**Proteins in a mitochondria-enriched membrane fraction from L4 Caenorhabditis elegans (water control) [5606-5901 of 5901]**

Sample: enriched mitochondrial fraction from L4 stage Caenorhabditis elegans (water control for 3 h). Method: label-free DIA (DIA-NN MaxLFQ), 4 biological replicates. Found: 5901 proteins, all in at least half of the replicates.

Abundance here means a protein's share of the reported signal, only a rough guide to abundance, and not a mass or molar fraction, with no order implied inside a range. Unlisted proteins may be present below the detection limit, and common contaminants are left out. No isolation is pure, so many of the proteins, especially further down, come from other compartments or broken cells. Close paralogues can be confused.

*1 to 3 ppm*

| Gene or accession | Protein name |
| --- | --- |
| adm-4 | Disintegrin and metalloproteinase domain-containing protein 17 homolog |
| ari-2 | Potential E3 ubiquitin-protein ligase ariadne-2 |
| asm-1 | Sphingomyelin phosphodiesterase 1 |
| atg-16.2 | Autophagic-related protein 16.2 |
| B0001.7a |  |
| B0303.7b |  |
| best-15 | Bestrophin homolog 15 |
| C01C4.3 | Putative serine/threonine-protein kinase C01C4.3 |
| C02B10.6 | Tyrosine-protein phosphatase |
| C02F4.4 |  |
| C03G6.19 | SERPIN domain-containing protein |
| C04E12.4 |  |
| C04F5.8 |  |
| C04G6.4 |  |
| C05C10.7 |  |
| C05D11.8 | FHIP family protein C05D11.8 |
| C05E7.1 |  |
| C09D4.3 | Protein kinase domain-containing protein |
| C09F5.1 | BRICHOS domain-containing protein C09F5.1 |
| C10C6.1b | Non-specific serine\/threonine protein kinase |
| C14C10.2a |  |
| C14F11.4a |  |
| C14F11.5a | SHSP domain-containing protein |
| C17H12.13a |  |
| C18H7.11 |  |
| C23F12.4 |  |
| C26E6.12 | OBG-type G domain-containing protein |
| C32D5.11 | RING-type domain-containing protein |
| C34C12.2 |  |
| C36F7.5 |  |
| C39D10.3a | Ethanolamine-phosphate cytidylyltransferase |
| C39E9.10 | MFS domain-containing protein |
| C42C1.4a | Vps8 domain-containing protein |
| C42D4.3 | DB domain-containing protein |
| C43F9.6 |  |
| C44B9.1 |  |
| C44C10.1 | Col_cuticle_N domain-containing protein |
| C44C8.1 |  |
| C44F1.1 |  |
| C47E12.6 | MAM domain-containing protein |
| C50B8.1 | RRM domain-containing protein |
| C50F4.1 | CHK domain-containing protein |
| C52A11.4a |  |
| C54G4.7 |  |
| C54G4.9 |  |
| C56A3.8a | Phosphatidylinositol 4-kinase type 2 |
| CD4.7b | HIT-type domain-containing protein |
| ceh-18 | Homeobox protein ceh-18 |
| ceh-38 | Homeobox protein ceh-38 |
| cmk-1 | Calcium/calmodulin-dependent protein kinase type 1 |
| cnk-1 | Connector enhancer of kinase suppressor of ras |
| cubn-1 | Cubilin homolog |
| DH11.2 |  |
| dot-1.1 | Histone-lysine N-methyltransferase, H3 lysine-79 specific |
| egl-27 | Egg-laying defective protein 27 |
| exc-6 | Excretory canal abnormal protein 6 |
| F01G10.10 |  |
| F07A5.3 |  |
| F07H5.2 |  |
| F10B5.7 | RNA-directed RNA polymerase |
| F12B6.1a |  |
| F13B6.3 |  |
| F14H8.1a | Oxysterol-binding protein |
| F15D3.6 | PRELI\/MSF1 domain-containing protein |
| F16H6.10 |  |
| F17C8.3 |  |
| F19B10.10 |  |
| F19B6.4 | ABC transporter domain-containing protein |
| F19C7.2 |  |
| F20D12.2 | PCI domain-containing protein |
| F21A3.11 | Purple acid phosphatase |
| F22D6.2 |  |
| F23D12.11 |  |
| F25F8.1 |  |
| F26E4.7a |  |
| F26H9.2 |  |
| F27D4.2a |  |
| F28E10.2a |  |
| F30F8.1 |  |
| F35D11.2a |  |
| F35F10.11 | Arrestin_C domain-containing protein |
| F36G9.12 | NRF domain-containing protein |
| F38E11.3 | Amidohydro-rel domain-containing protein |
| F39G3.8 | TGF_BETA_2 domain-containing protein |
| F40E10.6 |  |
| F40E3.2 |  |
| F40F9.7a | CBFD_NFYB_HMF domain-containing protein |
| F41F3.4 | Col_cuticle_N domain-containing protein |
| F42A10.9 | Gamma-glutamylcyclotransferase family protein |
| F43G6.11 | Hist_deacetyl domain-containing protein |
| F45G2.9 | rRNA methyltransferase 2, mitochondrial |
| F46C8.8 |  |
| F47B3.1 | Tyrosine-protein phosphatase |
| F47B8.5a | Methyltransf_21 domain-containing protein |
| F49B2.6 | Aminopeptidase |
| F49E2.4a | GLOBIN domain-containing protein |
| F52B5.2 | Protein kinase domain-containing protein |
| F52E1.13b | TLDc domain-containing protein |
| F52H2.7 | C2 domain-containing protein |
| F53A10.2a | Rap-GAP domain-containing protein |
| F53F4.14 | Replication stress response regulator SDE2 |
| F53F4.18 |  |
| F54E4.3 |  |
| F59D6.3 | Peptidase A1 domain-containing protein |
| H05G16.1a | Moesin\/ezrin\/radixin homolog 1 |
| H12C20.2 |  |
| H20J18.1a |  |
| H35B03.1 |  |
| K06A9.1a |  |
| K07A9.3 |  |
| K08A2.5a | Nuclear receptor domain-containing protein |
| K08D12.2 | Protein XRP2 |
| K09H11.3 | Rho-GAP domain-containing protein |
| K09H9.8 |  |
| K10H10.3a |  |
| klf-1 | Kruppel-like factor 1 |
| let-765 | Protein strawberry notch homolog |
| M01A10.2h | LLGL domain-containing protein |
| M01E5.3a |  |
| M04F3.3 | Protein kinase domain-containing protein |
| mec-6 | Mechanosensory abnormality protein 6 |
| mig-10 | Abnormal cell migration protein 10 |
| nas-37 | Zinc metalloproteinase nas-37 |
| nep-21 | Neprilysin-21 |
| nfi-1 | Nuclear factor I family protein |
| oxy-4 | Probable cytosolic Fe-S cluster assembly factor oxy-4 |
| parg-1 | Poly(ADP-ribose) glycohydrolase 1 |
| pdk-1 | 3-phosphoinositide-dependent protein kinase 1 |
| plc-3 | 1-phosphatidylinositol 4,5-bisphosphate phosphodiesterase gamma plc-3 |
| pot-2 | Protection of telomeres homolog 2 |
| prde-1 | piRNA biogenesis factor prde-1 |
| pxl-1 | Paxillin homolog 1 |
| R01E6.2 |  |
| R01E6.6 |  |
| R05D3.12 | Putative DNA topoisomerase 2, mitochondrial |
| R05D8.10 |  |
| R08E3.3a | Coiled-coil domain-containing protein 22 homolog |
| R09E10.7 | SWIM-type domain-containing protein |
| R10H10.4 |  |
| R12H7.5 | Skp1-related protein |
| R13A1.2a |  |
| R13F6.1 |  |
| R144.4a | WH2 domain-containing protein |
| R155.2 |  |
| R166.3 | Uncharacterized protein R166.3 |
| rcor-1 | REST corepressor rcor-1 |
| rgs-6 | Regulator of G-protein signaling rgs-6 |
| rol-3 | Protein roller-3 |
| sep-1 | Separin homolog sep-1 |
| ska-1 | SKA complex subunit 1 |
| sumv-2 | Protein sumv-2 |
| syg-2 | Synaptogenesis protein syg-2 |
| szy-20 | Suppressor of zyg-1 protein 20 |
| T01H10.8 | BEACH domain-containing protein |
| T02C12.3 |  |
| T07H8.6 | SSD domain-containing protein |
| T11B7.5 |  |
| T16H12.3 | Uncharacterized protein T16H12.3 |
| T20D4.6 | Arrestin_C domain-containing protein |
| T21C9.9 |  |
| T21H3.2a | SSD domain-containing protein |
| T23F11.2 |  |
| T23F4.2a |  |
| T26A8.4 |  |
| T27E7.1 |  |
| T28A11.16 | DUF19 domain-containing protein |
| T28A8.4 |  |
| taf-12 | Transcription initiation factor TFIID subunit 12 |
| tag-76 | Putative protein tag-76 |
| tlf-1 | TATA box-binding protein-like 1 |
| ttll-4 | Tubulin polyglutamylase ttll-4 |
| tut-2 | Cytoplasmic tRNA 2-thiolation protein 2 |
| unc-84 | Nuclear migration and anchoring protein unc-84 |
| W02B12.12a | Protein kinase domain-containing protein |
| W08A12.1b | AAA_28 domain-containing protein |
| Y113G7B.3 | F-box domain-containing protein |
| Y11D7A.14 | Myosin motor domain-containing protein |
| Y37A1A.4a | PL48 domain-containing protein |
| Y37E11AL.3 |  |
| Y41D4B.4a |  |
| Y47G6A.25 |  |
| Y48A6C.5a |  |
| Y50C1A.1a | OTU domain-containing protein |
| Y51H7C.1 |  |
| Y51H7C.5 | Fe2OG dioxygenase domain-containing protein |
| Y53C10A.6a |  |
| Y54E2A.12a | Rab-GAP TBC domain-containing protein |
| Y54G11A.10a | Protein lin-7 homolog |
| Y55B1BR.2 | AF-4_C domain-containing protein |
| Y56A3A.11 | tRNA-intron lyase |
| Y57E12B.3 | Abhydro_lipase domain-containing protein |
| Y57G11C.22a | PRKCA-binding protein |
| Y60A3A.8 | FTH domain-containing protein |
| Y65B4A.1 |  |
| Y65B4BL.4 |  |
| Y71F9AL.10a | RING-type domain-containing protein |
| Y71F9AL.5 | Maleylacetoacetate isomerase |
| Y73B6A.4 | EST1_DNA_bind domain-containing protein |
| Y75B8A.13 |  |
| Y76B12C.6a |  |
| Y80D3A.9 |  |
| Y92H12BM.1 | WW domain-containing protein |
| Y94H6A.3 |  |
| ZC247.2 |  |
| ZC250.3 |  |
| ZC581.9a | Protein kinase domain-containing protein |
| ZK1053.2 |  |
| ZK1067.3 |  |
| ZK121.2 | R3H domain-containing protein |
| ZK669.1a |  |
| ZK783.1a |  |
| ZK829.3 | Glycosyltransferase family 92 protein |
| ZK849.1 | PDZ domain-containing protein |

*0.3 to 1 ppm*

| Id | Description |
| --- | --- |
| 2RSSE.1b | Rho-GAP domain-containing protein |
| apc-2 | Anaphase-promoting complex subunit 2 |
| atf-7 | Transcription factor atf-7 |
| B0395.1 | Sodium\/hydrogen exchanger |
| bec-1 | Beclin homolog |
| bre-5 | Beta-1,3-galactosyltransferase bre-5 |
| C03A3.1a |  |
| C05C8.5 | Exonuclease domain-containing protein |
| C05E11.5 | Ammonium transporter |
| C11G6.1a | PHD-type domain-containing protein |
| C15H11.5 |  |
| C18E9.8 |  |
| C30G4.4c |  |
| C46H11.9 |  |
| C49A9.8 | UDP-glucuronosyltransferase |
| C49H3.8 |  |
| cdc-26 | Anaphase-promoting complex subunit CDC26 |
| cep-1 | Transcription factor cep-1 |
| crn-6 | Cell death-related nuclease 6 |
| cut-4 | Cuticlin-4 |
| D1086.10a |  |
| exl-1 | Chloride intracellular channel exl-1 |
| F01F1.11 |  |
| F09F7.6 |  |
| F12F3.1b |  |
| F28H6.3 | Aminotran_1_2 domain-containing protein |
| F35C12.7 |  |
| F37D6.2a |  |
| F40F8.5a |  |
| F41H10.3a |  |
| F43E2.2 | RPOL4c domain-containing protein |
| F45H7.2a | START domain-containing protein |
| F49E8.2a |  |
| F53C11.7 | WD_REPEATS_REGION domain-containing protein |
| F56A8.5 | F-box domain-containing protein |
| F56E10.1a |  |
| F59D6.7a |  |
| gbas-1 | G-protein alpha subunit activating protein gbas-1 |
| gfi-3 | Protein gfi-3 |
| H20J04.2 |  |
| K01D12.13a | glutathione S-transferase |
| K01F9.2 |  |
| K06B4.12 |  |
| K07A1.5 |  |
| K08H10.7 | Piwi domain-containing protein |
| lam-3 | Laminin subunit alpha lam-3 |
| lin-49 | Protein lin-49 |
| M18.3 | Asparagine synthetase domain-containing protein |
| mec-17 | Alpha-tubulin N-acetyltransferase 1 |
| R151.1a | Protein kinase domain-containing protein |
| simr-1 | Protein simr-1 |
| spc-2 | Uncharacterized protein C50C3.2 |
| spd-2 | Spindle-defective protein 2 |
| T04A8.16 | Calpain catalytic domain-containing protein |
| T05A12.2a | Trehalase |
| T06F4.1c |  |
| T07C4.12 | COMM domain-containing protein |
| T07G12.3 |  |
| T14F9.2 |  |
| T21B6.3 | Apple domain-containing protein |
| T24B8.2 |  |
| T27A3.1a | HAP1 N-terminal domain-containing protein |
| T28D6.5a |  |
| tdpt-1 | 5'-tyrosyl-DNA phosphodiesterase |
| toca-2 | Transducer of Cdc42-dependent actin assembly protein 2 homolog |
| tsp-14 | Tetraspanin-14 |
| VF39H2L.1 | t-SNARE coiled-coil homology domain-containing protein |
| Y102A5C.18 | E2F_TDP domain-containing protein |
| Y37E11AM.1a |  |
| Y39B6A.37 |  |
| Y43F4B.9a | WD_REPEATS_REGION domain-containing protein |
| Y47G6A.1 | Innexin |
| Y51H1A.5 | Hist_deacetyl domain-containing protein |
| Y53F4B.11a |  |
| Y57E12AL.1b |  |
| Y67D8C.3a |  |
| Y69A2AR.28 |  |
| Y94H6A.7 | Low molecular weight phosphotyrosine protein phosphatase |
| ZK287.1a | CRC domain-containing protein |
| ZK354.2a | Protein kinase domain-containing protein |
| ZK682.5 |  |

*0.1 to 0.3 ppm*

| Id | Description |
| --- | --- |
| C18B12.2 |  |
| ZK632.9 | Uncharacterized protein ZK632.9 |